# Protein abundance in wild-type human C-28/I2 chondrocyte cells (rows 1–382 of 3820)

C-28/I2 is an immortalized human chondrocyte cell line used as a model for cartilage cells. The sample is the total protein from wild-type cells. It serves as the reference for a study of a long non-coding RNA locus that overlaps tRNA genes.

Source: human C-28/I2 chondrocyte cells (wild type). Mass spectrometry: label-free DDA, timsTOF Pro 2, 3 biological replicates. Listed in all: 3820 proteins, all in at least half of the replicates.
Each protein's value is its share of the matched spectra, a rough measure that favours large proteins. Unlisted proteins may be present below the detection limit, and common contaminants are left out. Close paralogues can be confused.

FLNA: 1.1%; MYH9: 0.98%; PLEC: 0.68%; ACTB: 0.65%, found in 2 of 3; FLNB: 0.6%; AHNAK: 0.59%; VIM: 0.58%; HSP90AA1: 0.53%; HSPA8: 0.5%; DYNC1H1: 0.48%; ACTN4: 0.46%; FN1: 0.46%; PKM: 0.44%; PRKDC: 0.43%; GAPDH: 0.42%; EEF1A1: 0.42%; HSPD1: 0.41%; TUBA1B: 0.37%.
EEF2: 0.37%; SPTAN1: 0.35%; HSPA5: 0.35%; CLTC: 0.35%; ACTG1: 0.34%, found in 2 of 3; HNRNPA2B1: 0.34%; TUBB: 0.34%; ACTN1: 0.33%; H4C1: 0.32%; ENO1: 0.31%; SPTBN1: 0.31%; HSP90B1: 0.3%; NPM1: 0.29%; ANXA2: 0.29%; CALR: 0.28%; GANAB: 0.28%; TLN1: 0.27%; HNRNPA1: 0.27%.
FASN: 0.26%; SNRNP200: 0.26%; HSPA9: 0.25%; FLNC: 0.25%; HSP90AB1: 0.25%; HNRNPM: 0.24%; LMNA: 0.24%; EIF4A1: 0.24%; HNRNPU: 0.24%; TUBB4B: 0.23%; ALDOA: 0.23%; PRPF8: 0.23%; HNRNPL: 0.23%; CSE1L: 0.22%; MSN: 0.22%; PDIA3: 0.22%; ATP5F1B: 0.22%; P4HB: 0.22%.
IQGAP1: 0.21%; DHX9: 0.21%; MYH10: 0.21%; RPS27A: 0.21%; VCP: 0.2%; KRT8: 0.2%; XRCC6: 0.2%; TKT: 0.2%; HNRNPK: 0.2%; COL6A3: 0.19%; PARP1: 0.19%; PGK1: 0.19%; HSPA1A/HSPA1B: 0.18%; STIP1: 0.18%; VCL: 0.18%; SFPQ: 0.18%; CANX: 0.18%; NCL: 0.18%.
TPM4: 0.17%; NONO: 0.17%; PPIA: 0.17%; CCT2: 0.17%; LRPPRC: 0.17%; DDX5: 0.17%; COPA: 0.17%; ANXA6: 0.17%; HSPA4: 0.17%; TPI1: 0.17%; XRCC5: 0.16%; PTBP1: 0.16%; ATP5F1A: 0.16%; HDLBP: 0.16%; HNRNPA3: 0.16%; CKAP4: 0.16%; PABPC1: 0.15%; EIF3A: 0.15%.
LMNB1: 0.15%; CHD4: 0.15%; TRIM28: 0.15%; RRBP1: 0.15%; SYNCRIP: 0.15%; EEF1G: 0.15%; RPL3: 0.15%; MATR3: 0.15%; RPS3A: 0.15%; HMGB1: 0.15%; ILF3: 0.15%; HNRNPC: 0.15%; TPR: 0.14%; PSMD2: 0.14%; EPRS1: 0.14%; GPI: 0.14%; HNRNPH1: 0.14%; LIMA1: 0.14%.
PGAM1: 0.14%; CFL1: 0.14%; KPNB1: 0.14%; RPN1: 0.14%; KHSRP: 0.14%; RACK1: 0.14%; ACTC1: 0.14%; RPL4: 0.13%; MKI67: 0.13%; PRDX2: 0.13%; YBX1: 0.13%; VDAC1: 0.13%; EIF4G1: 0.13%; SERPINH1: 0.13%; CCT8: 0.13%; YWHAZ: 0.13%; SF3B2: 0.13%; TCP1: 0.13%.
CCT4: 0.13%; SF3B3: 0.13%; SF3B1: 0.12%; HNRNPD: 0.12%; KTN1: 0.12%; SLC25A5: 0.12%; CCT3: 0.12%; CCT5: 0.12%; SND1: 0.12%; RPS3: 0.12%; RPL5: 0.12%; EIF5A: 0.12%; KRT18: 0.12%; ACLY: 0.12%; MCM4: 0.12%; ACOT9: 0.12%; DHX15: 0.12%; G3BP1: 0.12%.
XPO1: 0.12%; COPB1: 0.12%; IPO5: 0.12%; HSPH1: 0.12%; COPB2: 0.11%; TGM2: 0.11%; GSTP1: 0.11%; PRDX4: 0.11%; GMPS: 0.11%; DDX17: 0.11%; NUP210: 0.11%; PDIA4: 0.11%; DDX21: 0.11%; MCM2: 0.11%; RPS4X: 0.11%; RPL7A: 0.11%; SUPT16H: 0.11%; RPS7: 0.11%.
RPLP0: 0.11%; UBA1: 0.11%; SERBP1: 0.11%; HYOU1: 0.11%; TUFM: 0.11%; WDR1: 0.11%; KIF5B: 0.1%; UPF1: 0.1%; EFTUD2: 0.1%; CCT7: 0.1%; HLA-A: 0.1%; TAGLN2: 0.1%; YWHAE: 0.1%; H2BC17: 0.1%, found in 2 of 3; LGALS1: 0.1%; MTHFD1: 0.1%; SMC4: 0.1%; CALD1: 0.1%.
FKBP4: 0.099%; MCM7: 0.099%; PDIA6: 0.099%; PCNA: 0.098%; PRKCSH: 0.098%; SHMT2: 0.097%; DDX39B: 0.097%; MCM3: 0.097%; ATP2A2: 0.096%; RPL8: 0.096%; RPS2: 0.096%; LMNB2: 0.095%; DDX6: 0.095%; SLC3A2: 0.095%; TMPO: 0.095%; PFKP: 0.095%; PRDX6: 0.095%; NPEPPS: 0.094%.
CAND1: 0.094%; QARS1: 0.094%; AARS1: 0.094%; LDHA: 0.093%; ALDH1A3: 0.093%; MYOF: 0.093%; FSCN1: 0.092%; VDAC2: 0.092%; DDX3X: 0.092%; SMC3: 0.091%; GDI2: 0.091%; GOT2: 0.091%; RBBP7: 0.091%; TP53: 0.09%; NME2: 0.09%; IMMT: 0.09%; PFN1: 0.09%; HNRNPF: 0.09%.
RPN2: 0.09%; ATP1A1: 0.09%; CORO1C: 0.09%; RPS10: 0.089%; ANXA5: 0.089%; OAT: 0.089%; DBN1: 0.089%; NUMA1: 0.088%; EEF1A2: 0.088%; LDHB: 0.087%; TFRC: 0.087%; RPL7: 0.086%; SMC2: 0.086%; RAN: 0.086%; H1-4: 0.086%; ATIC: 0.086%; AHCY: 0.085%; PDS5A: 0.085%.
RBMX: 0.085%; TPM2: 0.085%; ESYT1: 0.085%; SDHA: 0.084%; CTNNA1: 0.084%; YWHAB: 0.084%; TOP1: 0.084%; RARS1: 0.083%; DNAJA1: 0.083%; H1-5: 0.083%; RPS6: 0.082%; IDH2: 0.082%; PRDX1: 0.082%; FH: 0.082%; TPM1: 0.082%; ARCN1: 0.082%; PPIB: 0.082%; RPS17: 0.081%.
ILF2: 0.081%; RPL23: 0.081%; RPL6: 0.081%; ACO2: 0.081%; PSMD1: 0.081%; DDB1: 0.081%; COPG1: 0.081%; EIF3B: 0.081%; EZR: 0.081%; CCT6A: 0.08%; IARS1: 0.08%; FUS: 0.08%; PHB1: 0.08%; IMPDH2: 0.08%; SMC1A: 0.079%; SRSF1: 0.079%; LRRC59: 0.079%; APEX1: 0.079%.
GCN1: 0.079%; UQCRC2: 0.078%; SLC25A3: 0.078%; HSPB1: 0.078%; ALDH18A1: 0.078%; WARS1: 0.078%; GART: 0.078%; EIF2S3: 0.078%; UQCRC1: 0.078%; FUBP1: 0.078%; HADHA: 0.077%; RPS16: 0.077%; CAP1: 0.077%; MDH2: 0.077%; RUVBL1: 0.077%; SEC23A: 0.077%; TOP2A: 0.077%; SF3A1: 0.077%.
MYO1C: 0.077%; HNRNPR: 0.076%; STAU1: 0.076%; NOP56: 0.076%; EIF2S1: 0.076%; AKAP12: 0.076%; ALDH7A1: 0.076%; OGDH: 0.075%; PDLIM7: 0.075%; RPS19: 0.075%; PSMC1: 0.074%; PRPF6: 0.074%; H2AC11/H2AC7/H2AC20/…: 0.073%, found in 2 of 3; PUF60: 0.073%; PLS3: 0.073%; KARS1: 0.073%; HNRNPAB: 0.073%; MCM6: 0.073%.
RPL10A: 0.073%; SRRM2: 0.073%; PDLIM1: 0.073%; MAP4: 0.073%; RPL10: 0.073%; TRAP1: 0.072%; PHB2: 0.072%; RPS8: 0.072%; MCM5: 0.072%; HNRNPUL1: 0.072%; MACROH2A1: 0.072%; PA2G4: 0.072%; PDLIM5: 0.071%; HLA-B: 0.071%; EIF3C: 0.07%; NCAPD2: 0.07%; RPS18: 0.07%; HNRNPUL2: 0.07%.
RPSA: 0.07%; PSMC3: 0.07%; PSIP1: 0.07%; FEN1: 0.07%; RANBP2: 0.069%; PRMT1: 0.069%; PPP2R1A: 0.069%; LARS1: 0.069%; TMEM43: 0.068%; ACTR3: 0.068%; CCAR2: 0.068%; SEPTIN7: 0.068%; MYL12B/MYL12A: 0.068%; SMARCA5: 0.068%; TARS1: 0.067%; RPL18: 0.067%; GET3: 0.067%; PFAS: 0.067%.
RPL17: 0.067%; NAP1L1: 0.067%; RPL12: 0.067%; RPS9: 0.067%; SEPTIN9: 0.066%; EIF4G2: 0.066%; THBS1: 0.066%; NNT: 0.066%; HSD17B4: 0.066%; SSRP1: 0.066%; PTPN1: 0.065%; PITRM1: 0.065%; HNRNPH3: 0.065%; RPS11: 0.065%; ACIN1: 0.065%; MYBBP1A: 0.065%; IPO7: 0.064%; FBL: 0.064%.
SAFB: 0.064%; SNRNP70: 0.064%; CNN2: 0.064%; PSMD3: 0.064%; SSB: 0.063%; RRM1: 0.063%; ITGB1: 0.063%; COL12A1: 0.063%; RUVBL2: 0.063%; STRAP: 0.063%; AP2B1: 0.063%; MARS1: 0.063%; PSMA1: 0.063%; UBAP2L: 0.063%; TXNDC5: 0.063%; HMGN2: 0.063%; RPL15: 0.062%; XRN2: 0.062%.
VARS1: 0.062%; PCBP1: 0.062%; PSMC4: 0.062%; GLUD1: 0.062%.

Cytoskeletal and actin-binding proteins lead the list, including filamins, non-muscle myosin-9, plectin, actin and vimentin. Chaperones, glycolytic enzymes and translation factors follow, as expected for a proliferating adherent line. Fibronectin ranks near the top, but the cartilage-specific matrix proteins type II collagen and aggrecan are not among the most abundant proteins. This suggests the line is less chondrocyte-like than its name implies. Values are each protein's share of the sample's spectra, not absolute amounts.